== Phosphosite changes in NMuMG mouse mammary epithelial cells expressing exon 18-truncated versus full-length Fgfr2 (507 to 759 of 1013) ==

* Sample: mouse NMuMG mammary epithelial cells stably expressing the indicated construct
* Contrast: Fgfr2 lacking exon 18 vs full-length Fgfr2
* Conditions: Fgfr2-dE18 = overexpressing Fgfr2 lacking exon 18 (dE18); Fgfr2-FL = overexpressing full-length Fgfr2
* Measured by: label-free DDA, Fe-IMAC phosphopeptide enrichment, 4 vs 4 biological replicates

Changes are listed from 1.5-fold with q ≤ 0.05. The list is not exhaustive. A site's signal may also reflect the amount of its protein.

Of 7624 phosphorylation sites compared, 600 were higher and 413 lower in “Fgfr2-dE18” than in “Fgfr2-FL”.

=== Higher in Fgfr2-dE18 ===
* Svil T811 – Supervillin [Q8K4L3]; 2.1x, 4/4 agree
* Plec S4396 – Plectin [Q9QXS1]; 2.1x, 4/4 agree
* Polr1f S318 – DNA-directed RNA polymerase I subunit RPA43 [Q78WZ7]; 2.1x, 2/2 agree
* Phactr4 Y639 – Phosphatase and actin regulator 4 [Q501J7]; 2.1x, 4/4 agree
* Vim Y117 – Vimentin [P20152]; 2.1x, 4/4 agree
* Git1 S371 – ARF GTPase-activating protein GIT1 [Q68FF6]; 2.1x, 4/4 agree
* Map1b S1251 – Microtubule-associated protein 1B [P14873]; 2.1x, 4/4 agree
* Blnk S319 – B-cell linker protein [Q9QUN3]; 2.1x, 3/3 agree
* Map1b S1781 – Microtubule-associated protein 1B [P14873]; 2.1x, 4/4 agree
* Marcksl1 T148 – MARCKS-related protein [P28667]; 2.1x, 4/4 agree
* Eif4b T420 – Eukaryotic translation initiation factor 4B [Q8BGD9]; 2.1x, 4/4 agree
* Tmcc3 S216 – Transmembrane and coiled-coil domain protein 3 [Q8R310]; 2.1x, 4/4 agree
* Mast4 S264 – Microtubule-associated serine/threonine-protein kinase 4 [Q811L6]; 2.1x, 4/4 agree
* Tnks1bp1 S1022 – 182 kDa tankyrase-1-binding protein [P58871]; 2.1x, 2/2 agree
* Tbc1d4 S814 – TBC1 domain family member 4 [Q8BYJ6]; 2.1x, 4/4 agree
* Cttn Y228 – Src substrate cortactin [Q60598]; 2.1x, 4/4 agree
* Ptk2 S910 – Focal adhesion kinase 1 [P34152]; 2.1x, 4/4 agree
* Fosl1 S16 – Fos-related antigen 1 [P48755]; 2.1x, 4/4 agree
* Plekhg3 S1151 – Pleckstrin homology domain-containing family G member 3 [Q4VAC9]; 2.1x, 3/3 agree
* Plekhg3 S1152 – Pleckstrin homology domain-containing family G member 3 [Q4VAC9]; 2.1x, 3/3 agree
* Ubap2l S436 – Ubiquitin-associated protein 2-like [Q80X50]; 2.1x, 4/4 agree
* Plcg1 S1263 – 1-phosphatidylinositol 4,5-bisphosphate phosphodiesterase gamma-1 [Q62077]; 2x, 4/4 agree
* Rps6 S236 – Small ribosomal subunit protein eS6 [P62754]; 2x, 4/4 agree
* Pdap1 S176 – 28 kDa heat- and acid-stable phosphoprotein [Q3UHX2]; 2x, 4/4 agree
* Tbc1d4 S595 – TBC1 domain family member 4 [Q8BYJ6]; 2x, 4/4 agree
* Apbb2 S330 – Amyloid beta precursor protein binding family B member 2 [Q9DBR4]; 2x, 4/4 agree
* Hdlbp Y437 – Vigilin [Q8VDJ3]; 2x, 4/4 agree
* Dennd4c S1221 – DENN domain-containing protein 4C [A6H8H2]; 2x, 4/4 agree
* Lrrk2 S935 – Leucine-rich repeat serine/threonine-protein kinase 2 [Q5S006]; 2x, 4/4 agree
* Peak1 S1239 – Inactive tyrosine-protein kinase PEAK1 [Q69Z38]; 2x, 4/4 agree
* Anxa2 Y24 – Annexin A2 [P07356]; 2x, 4/4 agree
* Rab6a S2 – Ras-related protein Rab-6A [P35279]; 2x, 4/4 agree
* Fhod1 T499 – FH1/FH2 domain-containing protein 1 [Q6P9Q4]; 2x, 4/4 agree
* Ddx50 S39 – ATP-dependent RNA helicase DDX50 [Q99MJ9]; 2x, 3/3 agree
* Micall2 S249 – MICAL-like protein 2 [Q3TN34]; 2x, 4/4 agree
* Ptpn12 S448 – Tyrosine-protein phosphatase non-receptor type 12 [P35831]; 2x, 4/4 agree
* Plec S114 – Plectin [Q9QXS1]; 2x, 4/4 agree
* Serbp1 S234 – SERPINE1 mRNA-binding protein 1 [Q9CY58]; 2x, 4/4 agree
* Apobr T440 – Apolipoprotein B receptor [Q8VBT6]; 2x, 4/4 agree
* Tnrc6b S1045 – Trinucleotide repeat-containing gene 6B protein [Q8BKI2]; 2x, 3/3 agree
* Nes S813 and/or S816 – Nestin [Q6P5H2]; 2x, 4/4 agree
* Cdk7 T170 – Cyclin-dependent kinase 7 [Q03147]; 2x, 4/4 agree
* Cep170 S443 – Centrosomal protein of 170 kDa [Q6A065]; 2x, 4/4 agree
* Vim S144 – Vimentin [P20152]; 2x, 3/3 agree
* Fgd6 S557 – FYVE, RhoGEF and PH domain-containing protein 6 [Q69ZL1]; 2x, 4/4 agree
* Clcc1 S433 – Chloride channel CLIC-like protein 1 [Q99LI2]; 2x, 4/4 agree
* Tbc1d1 S621 – TBC1 domain family member 1 [Q60949]; 2x, 2/2 agree
* Actr3 Y202 – Actin-related protein 3 [Q99JY9]; 2x, 4/4 agree
* Mical3 S1216 – [F-actin]-monooxygenase MICAL3 [Q8CJ19]; 2x, 4/4 agree
* Dlg5 S1209 – Disks large homolog 5 [E9Q9R9]; 2x, 4/4 agree
* Mapk3 Y205 – Mitogen-activated protein kinase 3 [Q63844]; 2x, 4/4 agree
* Ldlrap1 S198 – Low density lipoprotein receptor adapter protein 1 [Q8C142]; 2x, 4/4 agree
* Arhgef40 S1080 – Rho guanine nucleotide exchange factor 40 [Q3UPH7]; 2x, 3/3 agree
* Arhgef5 S782 – Rho guanine nucleotide exchange factor 5 [E9Q7D5]; 2x, 4/4 agree
* Sh3pxd2a S514 – SH3 and PX domain-containing protein 2A [O89032]; 1.9x, 4/4 agree
* Stk17b S362 – Serine/threonine-protein kinase 17B [Q8BG48]; 1.9x, 3/3 agree
* Pi4k2a S462 – Phosphatidylinositol 4-kinase type 2-alpha [Q2TBE6]; 1.9x, 3/3 agree
* Svil S1181 – Supervillin [Q8K4L3]; 1.9x, 4/4 agree
* Otud7b T730 – OTU domain-containing protein 7B [B2RUR8]; 1.9x, 4/4 agree
* Eef1g T46 – Elongation factor 1-gamma [Q9D8N0]; 1.9x, 4/4 agree
* Sh3pxd2b S672 – SH3 and PX domain-containing protein 2B [A2AAY5]; 1.9x, 4/4 agree
* Spag9 T226 – C-Jun-amino-terminal kinase-interacting protein 4 [Q58A65]; 1.9x, 4/4 agree
* Reep3 S152 – Receptor expression-enhancing protein 3 [Q99KK1]; 1.9x, 3/3 agree
* Tcf12 S79 – Transcription factor 12 [Q61286]; 1.9x, 4/4 agree
* Hspbp1 S349 – Hsp70-binding protein 1 [Q99P31]; 1.9x, 4/4 agree
* Cdk12 T889 – Cyclin-dependent kinase 12 [Q14AX6]; 1.9x, 4/4 agree
* Ddx24 S80 – ATP-dependent RNA helicase DDX24 [Q9ESV0]; 1.9x, 4/4 agree
* Uba1 S46 – Ubiquitin-like modifier-activating enzyme 1 [Q02053]; 1.9x, 4/4 agree
* Mvb12a S168 – Multivesicular body subunit 12A [Q78HU3]; 1.9x, 4/4 agree
* Plec S4389 – Plectin [Q9QXS1]; 1.9x, 4/4 agree
* Sdc4 Y197 – Syndecan-4 [O35988]; 1.9x, 4/4 agree
* Rps20 T9 – Small ribosomal subunit protein uS10 [P60867]; 1.9x, 4/4 agree
* Ugp2 S13 – UTP--glucose-1-phosphate uridylyltransferase [Q91ZJ5]; 1.9x, 3/3 agree
* Larp4 S579 – La-related protein 4 [Q8BWW4]; 1.9x, 3/3 agree
* Map1b T1784 – Microtubule-associated protein 1B [P14873]; 1.9x, 4/4 agree
* Ptpn11 Y62 – Tyrosine-protein phosphatase non-receptor type 11 [P35235]; 1.9x, 4/4 agree
* Itgb1 Y783 – Integrin beta-1 [P09055]; 1.9x, 4/4 agree
* Zfp36l1 S92 – mRNA decay activator protein ZFP36L1 [P23950]; 1.9x, 4/4 agree
* Ark2n S145 – Protein ARK2N [Q8BH50]; 1.9x, 4/4 agree
* Pcdh19 S983 – Protocadherin-19 [Q80TF3]; 1.9x, 4/4 agree
* Arhgap35 Y1105 – Rho GTPase-activating protein 35 [Q91YM2]; 1.9x, 4/4 agree
* Pex14 S232 – Peroxisomal membrane protein PEX14 [Q9R0A0]; 1.9x, 4/4 agree
* Frmd4a T659 – FERM domain-containing protein 4A [Q8BIE6]; 1.9x, 4/4 agree
* Mdm2 S183 – E3 ubiquitin-protein ligase Mdm2 [P23804]; 1.9x, 4/4 agree
* Slc9a1 S707 – Sodium/hydrogen exchanger 1 [Q61165]; 1.9x, 4/4 agree
* Plekhg3 S76 – Pleckstrin homology domain-containing family G member 3 [Q4VAC9]; 1.9x, 4/4 agree
* Ppp6r1 S739 – Serine/threonine-protein phosphatase 6 regulatory subunit 1 [Q7TSI3]; 1.9x, 4/4 agree
* Ano1 S466 – Anoctamin-1 [Q8BHY3]; 1.9x, 4/4 agree
* Uaca S280 – Uveal autoantigen with coiled-coil domains and ankyrin repeats [Q8CGB3]; 1.9x, 4/4 agree
* Map1b S1334 – Microtubule-associated protein 1B [P14873]; 1.9x, 4/4 agree
* Atxn2l S422 – Ataxin-2-like protein [Q7TQH0]; 1.9x, 3/3 agree
* Tmsb10 T23 – Thymosin beta-10 [Q6ZWY8]; 1.9x, 4/4 agree
* Crmp1 S522 – Dihydropyrimidinase-related protein 1 [P97427]; 1.9x, 4/4 agree
* Runx1 S276 – Runt-related transcription factor 1 [Q03347]; 1.9x, 3/3 agree
* Kif3b S681 – Kinesin-like protein KIF3B [Q61771]; 1.9x, 2/2 agree
* Marf1 S65 – Meiosis regulator and mRNA stability factor 1 [Q8BJ34]; 1.9x, 4/4 agree
* Arhgap22 S387 – Rho GTPase-activating protein 22 [Q8BL80]; 1.9x, 4/4 agree
* Gtse1 S434 – G2 and S phase-expressed protein 1 [Q8R080]; 1.8x, 4/4 agree
* E2f8 S20 – Transcription factor E2F8 [Q58FA4]; 1.8x, 4/4 agree
* Igf2bp3 S165 – Insulin-like growth factor 2 mRNA-binding protein 3 [Q9CPN8]; 1.8x, 4/4 agree
* Skt S1808 – Sickle tail protein [A2AQ25]; 1.8x, 4/4 agree
* Slc38a1 S52 – Sodium-coupled neutral amino acid symporter 1 [Q8K2P7]; 1.8x, 4/4 agree
* Pcdh19 S1134 – Protocadherin-19 [Q80TF3]; 1.8x, 4/4 agree
* Lysmd2 S24 – LysM and putative peptidoglycan-binding domain-containing protein 2 [Q9D7V2]; 1.8x, 4/4 agree
* Krt8 S43 – Keratin, type II cytoskeletal 8 [P11679]; 1.8x, 3/3 agree
* Uba2 S590 – SUMO-activating enzyme subunit 2 [Q9Z1F9]; 1.8x, 2/2 agree
* Prrc2a S761 – Protein PRRC2A [Q7TSC1]; 1.8x, 4/4 agree
* Tmsb4x T29 – Thymosin beta-4 [P20065]; 1.8x, 4/4 agree
* Suco S1077 – SUN domain-containing ossification factor [Q8C341]; 1.8x, 3/3 agree
* Shroom4 S369 – Protein Shroom4 [Q1W617]; 1.8x, 4/4 agree
* Lrrfip1 S302 – Leucine-rich repeat flightless-interacting protein 1 [Q3UZ39]; 1.8x, 4/4 agree
* Bace1 S498 – Beta-secretase 1 [P56818]; 1.8x, 4/4 agree
* Cep170 S872 – Centrosomal protein of 170 kDa [Q6A065]; 1.8x, 4/4 agree
* Mettl1 S21 – tRNA (guanine-N(7)-)-methyltransferase [Q9Z120]; 1.8x, 4/4 agree
* Eif3e S399 – Eukaryotic translation initiation factor 3 subunit E [P60229]; 1.8x, 3/3 agree
* Wdr81 S1570 – WD repeat-containing protein 81 [Q5ND34]; 1.8x, 4/4 agree
* Lbh S63 – Protein LBH [Q9CX60]; 1.8x, 4/4 agree
* Dync1li1 T513 – Cytoplasmic dynein 1 light intermediate chain 1 [Q8R1Q8]; 1.8x, 4/4 agree
* Syncrip Y373 – Heterogeneous nuclear ribonucleoprotein Q [Q7TMK9]; 1.8x, 4/4 agree
* Frmd4a S679 – FERM domain-containing protein 4A [Q8BIE6]; 1.8x, 4/4 agree
* Niban2 S653 – Protein Niban 2 [Q8R1F1]; 1.8x, 4/4 agree
* Sntb2 S373 – Beta-2-syntrophin [Q61235]; 1.8x, 2/2 agree
* Zzef1 S1535 – Zinc finger ZZ-type and EF-hand domain-containing protein 1 [Q5SSH7]; 1.8x, 3/3 agree
* Peak1 S282 – Inactive tyrosine-protein kinase PEAK1 [Q69Z38]; 1.8x, 4/4 agree
* Rrp1b S672 – Ribosomal RNA processing protein 1 homolog B [Q91YK2]; 1.8x, 4/4 agree
* Dcun1d4 S71 – DCN1-like protein 4 [Q8CCA0]; 1.8x, 4/4 agree

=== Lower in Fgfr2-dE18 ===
* Tns3 S332 – Tensin-3 [Q5SSZ5]; 1.8x, 4/4 agree
* Slc38a10 S887 – Solute carrier family 38 member 10 [Q5I012]; 1.8x, 4/4 agree
* Ikzf2 S56 – Zinc finger protein Helios [P81183]; 1.8x, 3/3 agree
* Erbin S1171 – Erbin [Q80TH2]; 1.8x, 4/4 agree
* Farp1 S892 – FERM, ARHGEF and pleckstrin domain-containing protein 1 [F8VPU2]; 1.8x, 2/2 agree
* Sorbs2 T357 – Sorbin and SH3 domain-containing protein 2 [Q3UTJ2]; 1.8x, 4/4 agree
* Samhd1 T52 – Deoxynucleoside triphosphate triphosphohydrolase SAMHD1 [Q60710]; 1.8x, 4/4 agree
* Hnf1b S49 – Hepatocyte nuclear factor 1-beta [P27889]; 1.8x, 4/4 agree
* Ncoa7 S214 – Nuclear receptor coactivator 7 [Q6DFV7]; 1.8x, 4/4 agree
* Cobll1 S546 – Cordon-bleu protein-like 1 [Q3UMF0]; 1.7x, 4/4 agree
* Gng12 S26 – Guanine nucleotide-binding protein G(I)/G(S)/G(O) subunit gamma-12 [Q9DAS9]; 1.7x, 4/4 agree
* Lrrc1 S456 – Leucine-rich repeat-containing protein 1 [Q80VQ1]; 1.7x, 4/4 agree
* Klc4 S590 – Kinesin light chain 4 [Q9DBS5]; 1.7x, 4/4 agree
* Cdc42ep2 S109 – Cdc42 effector protein 2 [Q8JZX9]; 1.7x, 4/4 agree
* Efnb2 S263 – Ephrin-B2 [P52800]; 1.7x, 2/2 agree
* Cdh6 S786 – Cadherin-6 [P97326]; 1.7x, 4/4 agree
* Fam83b S466 – Protein FAM83B [Q0VBM2]; 1.7x, 2/2 agree
* Niban1 S595 – Protein Niban 1 [Q3UW53]; 1.7x, 4/4 agree
* Cobll1 S1215 – Cordon-bleu protein-like 1 [Q3UMF0]; 1.7x, 4/4 agree
* Bcar3 S378 – Breast cancer anti-estrogen resistance protein 3 homolog [Q9QZK2]; 1.7x, 4/4 agree
* Ablim1 S738 – Actin-binding LIM protein 1 [Q8K4G5]; 1.7x, 4/4 agree
* Arvcf S345 – Splicing regulator ARVCF [P98203]; 1.7x, 2/2 agree
* Rb1 T367 – Retinoblastoma-associated protein [P13405]; 1.7x, 4/4 agree
* Erbin T485 – Erbin [Q80TH2]; 1.7x, 4/4 agree
* Epb41l1 S546 – Band 4.1-like protein 1 [Q9Z2H5]; 1.7x, 4/4 agree
* Parva S8 – Alpha-parvin [Q9EPC1]; 1.7x, 4/4 agree
* Phldb2 S203 – Pleckstrin homology-like domain family B member 2 [Q8K1N2]; 1.7x, 4/4 agree
* Dtd1 S197 – D-aminoacyl-tRNA deacylase 1 [Q9DD18]; 1.7x, 2/2 agree
* Ndufv3 S101 – NADH dehydrogenase [ubiquinone] flavoprotein 3, mitochondrial [Q8BK30]; 1.7x, 2/2 agree
* Trim3 S7 – Tripartite motif-containing protein 3 [Q9R1R2]; 1.7x, 4/4 agree
* Tjp1 S166 and/or S168 – Tight junction protein 1 [P39447]; 1.7x, 4/4 agree
* Luzp1 S395 – Leucine zipper protein 1 [Q8R4U7]; 1.7x, 4/4 agree
* Casp12 S104 – Caspase-12 [O08736]; 1.7x, 4/4 agree
* Tns3 S769 – Tensin-3 [Q5SSZ5]; 1.7x, 4/4 agree
* Uqcrc1 S212 – Cytochrome b-c1 complex subunit 1, mitochondrial [Q9CZ13]; 1.7x, 3/3 agree
* Myo1c S864 – Unconventional myosin-Ic [Q9WTI7]; 1.7x, 4/4 agree
* Arpp19 Y36 – cAMP-regulated phosphoprotein 19 [P56212]; 1.7x, 3/3 agree
* Trpm4 S527 – Transient receptor potential cation channel subfamily M member 4 [Q7TN37]; 1.7x, 4/4 agree
* Map4k4 S621 – Mitogen-activated protein kinase kinase kinase kinase 4 [P97820]; 1.7x, 4/4 agree
* Psen2 S52 – Presenilin-2 [Q61144]; 1.7x, 3/3 agree
* Thrap3 S621 – Thyroid hormone receptor-associated protein 3 [Q569Z6]; 1.7x, 3/3 agree
* Stmn1 S16 – Stathmin [P54227]; 1.7x, 4/4 agree
* Nr2c2ap S22 – Nuclear receptor 2C2-associated protein [Q3TV70]; 1.7x, 2/2 agree
* Sorbs2 S239 – Sorbin and SH3 domain-containing protein 2 [Q3UTJ2]; 1.7x, 4/4 agree
* Synrg S1067 – Synergin gamma [Q5SV85]; 1.7x, 4/4 agree
* Kiaa1671 S302 – Uncharacterized protein KIAA1671 [Q8BRV5]; 1.7x, 4/4 agree
* Tns3 S370 – Tensin-3 [Q5SSZ5]; 1.7x, 2/2 agree
* Magi3 S702 – Membrane-associated guanylate kinase, WW and PDZ domain-containing protein 3 [Q9EQJ9]; 1.7x, 4/4 agree
* Tns3 Y773 – Tensin-3 [Q5SSZ5]; 1.7x, 3/3 agree
* Ablim1 S789 – Actin-binding LIM protein 1 [Q8K4G5]; 1.7x, 4/4 agree
* Dock5 S1765 – Dedicator of cytokinesis protein 5 [B2RY04]; 1.7x, 4/4 agree
* Ssh3 S9 – Protein phosphatase Slingshot homolog 3 [Q8K330]; 1.7x, 2/2 agree
* Tnks1bp1 S796 – 182 kDa tankyrase-1-binding protein [P58871]; 1.7x, 4/4 agree
* Amotl2 S664 – Angiomotin-like protein 2 [Q8K371]; 1.7x, 4/4 agree
* Casp7 S16 – Caspase-7 [P97864]; 1.7x, 4/4 agree
* Inpp5j S279 – Phosphatidylinositol 4,5-bisphosphate 5-phosphatase A [P59644]; 1.7x, 4/4 agree
* Abi2 S177 – Abl interactor 2 [P62484]; 1.7x, 4/4 agree
* Lipe S559 – Hormone-sensitive lipase [P54310]; 1.7x, 3/3 agree
* Cavin1 S302 – Caveolae-associated protein 1 [O54724]; 1.7x, 4/4 agree
* Sptan1 S1031 – Spectrin alpha chain, non-erythrocytic 1 [P16546]; 1.7x, 3/3 agree
* Pebp1 S52 – Phosphatidylethanolamine-binding protein 1 [P70296]; 1.7x, 2/2 agree
* Niban2 S695 – Protein Niban 2 [Q8R1F1]; 1.7x, 4/4 agree
* Wdr62 S33 – WD repeat-containing protein 62 [Q3U3T8]; 1.7x, 4/4 agree
* Ppfibp1 S753 – Liprin-beta-1 [Q8C8U0]; 1.7x, 4/4 agree
* Oxr1 S90 – Oxidation resistance protein 1 [Q4KMM3]; 1.7x, 4/4 agree
* Epb41l4a S389 – Band 4.1-like protein 4A [P52963]; 1.6x, 3/3 agree
* Pfkfb2 S496 – 6-phosphofructo-2-kinase/fructose-2,6-bisphosphatase 2 [P70265]; 1.6x, 4/4 agree
* Cavin2 S203 and/or S204 – Caveolae-associated protein 2 [Q63918]; 1.6x, 4/4 agree
* Itgav S1042 – Integrin alpha-V [P43406]; 1.6x, 2/2 agree
* Nucb2 S332 – Nucleobindin-2 [P81117]; 1.6x, 2/2 agree
* Epb41l2 S395 – Band 4.1-like protein 2 [O70318]; 1.6x, 4/4 agree
* Pnpla2 S406 – Patatin-like phospholipase domain-containing protein 2 [Q8BJ56]; 1.6x, 4/4 agree
* Ptk2 S840 – Focal adhesion kinase 1 [P34152]; 1.6x, 4/4 agree
* Ppl S14 – Periplakin [Q9R269]; 1.6x, 4/4 agree
* Lmna S277 – Prelamin-A/C [P48678]; 1.6x, 4/4 agree
* Enah T721 – Protein enabled homolog [Q03173]; 1.6x, 4/4 agree
* Bud31 Y97 – Protein BUD31 homolog [Q6PGH1]; 1.6x, 3/3 agree
* Pde7a S58 – High affinity 3',5'-cyclic-AMP phosphodiesterase 7A [P70453]; 1.6x, 4/4 agree
* Slc4a2 S442 – Anion exchange protein 2 [P13808]; 1.6x, 2/2 agree
* Slc4a2 S445 – Anion exchange protein 2 [P13808]; 1.6x, 2/2 agree
* Cobll1 S384 – Cordon-bleu protein-like 1 [Q3UMF0]; 1.6x, 4/4 agree
* Cavin1 T304 – Caveolae-associated protein 1 [O54724]; 1.6x, 4/4 agree
* Psme2 S10 – Proteasome activator complex subunit 2 [P97372]; 1.6x, 4/4 agree
* Slc43a2 S297 – Large neutral amino acids transporter small subunit 4 [Q8CGA3]; 1.6x, 4/4 agree
* Cobll1 S300 – Cordon-bleu protein-like 1 [Q3UMF0]; 1.6x, 4/4 agree
* Cdkl5 S446 – Cyclin-dependent kinase-like 5 [Q3UTQ8]; 1.6x, 4/4 agree
* Spp1 S283 – Osteopontin [P10923]; 1.6x, 4/4 agree
* Ppm1h S123 – Protein phosphatase 1H [Q3UYC0]; 1.6x, 4/4 agree
* Kiaa1671 S205 – Uncharacterized protein KIAA1671 [Q8BRV5]; 1.6x, 4/4 agree
* Cavin2 S218 – Caveolae-associated protein 2 [Q63918]; 1.6x, 4/4 agree
* Mdh1 S241 – Malate dehydrogenase, cytoplasmic [P14152]; 1.6x, 4/4 agree
* Als2cl S636 – ALS2 C-terminal-like protein [Q60I26]; 1.6x, 4/4 agree
* Eppk1 S2705 – Epiplakin [Q8R0W0]; 1.6x, 4/4 agree
* Snx2 S185 – Sorting nexin-2 [Q9CWK8]; 1.6x, 4/4 agree
* Acot1 S416 – Acyl-coenzyme A thioesterase 1 [O55137]; 1.6x, 4/4 agree
* Slc9a1 S697 – Sodium/hydrogen exchanger 1 [Q61165]; 1.6x, 4/4 agree
* Smg1 T3570 – Serine/threonine-protein kinase SMG1 [Q8BKX6]; 1.6x, 3/3 agree
* Samhd1 T56 – Deoxynucleoside triphosphate triphosphohydrolase SAMHD1 [Q60710]; 1.6x, 4/4 agree
* Pdha1 S232 – Pyruvate dehydrogenase E1 component subunit alpha, somatic form, mitochondrial [P35486]; 1.6x, 4/4 agree
* Tmpo S155 – Lamina-associated polypeptide 2, isoforms beta/delta/epsilon/gamma [Q61029-3]; 1.6x, 4/4 agree
* Synj1 S1175 – Synaptojanin-1 [Q8CHC4]; 1.6x, 4/4 agree
* Fam171a2 S445 – Protein FAM171A2 [A2A699]; 1.6x, 4/4 agree
* Fmnl1 S184 – Formin-like protein 1 [Q9JL26]; 1.6x, 4/4 agree
* Fnbp1l S488 – Formin-binding protein 1-like [Q8K012]; 1.6x, 4/4 agree
* Optn T210 – Optineurin [Q8K3K8]; 1.6x, 4/4 agree
* Sorbs2 S923 – Sorbin and SH3 domain-containing protein 2 [Q3UTJ2]; 1.6x, 2/2 agree
* Jup S182 – Junction plakoglobin [Q02257]; 1.6x, 4/4 agree
* Ncam1 S770 – Neural cell adhesion molecule 1 [P13595]; 1.6x, 3/3 agree
* Dis3l2 S864 – DIS3-like exonuclease 2 [Q8CI75]; 1.6x, 3/3 agree
* Git2 S463 – ARF GTPase-activating protein GIT2 [Q9JLQ2]; 1.6x, 4/4 agree
* Specc1 S311 – Cytospin-B [Q5SXY1]; 1.6x, 3/3 agree
* Myo1c S408 – Unconventional myosin-Ic [Q9WTI7]; 1.6x, 4/4 agree
* Clip1 S203 – CAP-Gly domain-containing linker protein 1 [Q922J3]; 1.6x, 4/4 agree
* Snap23 S20 – Synaptosomal-associated protein 23 [O09044]; 1.6x, 4/4 agree
* Eepd1 S25 – Endonuclease/exonuclease/phosphatase family domain-containing protein 1 [Q3TGW2]; 1.6x, 4/4 agree
* Arl6ip6 T19 – ADP-ribosylation factor-like protein 6-interacting protein 6 [Q8BH07]; 1.6x, 3/3 agree
* Wdr48 S335 – WD repeat-containing protein 48 [Q8BH57]; 1.6x, 4/4 agree
* Sun2 S120 – SUN domain-containing protein 2 [Q8BJS4]; 1.6x, 4/4 agree
* Slc4a4 S257 – Electrogenic sodium bicarbonate cotransporter 1 [O88343]; 1.6x, 4/4 agree
* Mprip S976 – Myosin phosphatase Rho-interacting protein [P97434]; 1.6x, 4/4 agree
* Phactr4 S174 – Phosphatase and actin regulator 4 [Q501J7]; 1.6x, 4/4 agree
* Wasl S426 – Actin nucleation-promoting factor WASL [Q91YD9]; 1.6x, 4/4 agree
* Rbm3 S143 – RNA-binding protein 3 [O89086]; 1.6x, 4/4 agree
* Cobll1 S551 – Cordon-bleu protein-like 1 [Q3UMF0]; 1.6x, 4/4 agree
* Cr1l S477 – Complement component receptor 1-like protein [Q64735]; 1.6x, 4/4 agree
* Ctnnd1 S346 – Catenin delta-1 [P30999]; 1.6x, 4/4 agree
* Ythdc2 S1294 – 3'-5' RNA helicase YTHDC2 [B2RR83]; 1.6x, 3/3 agree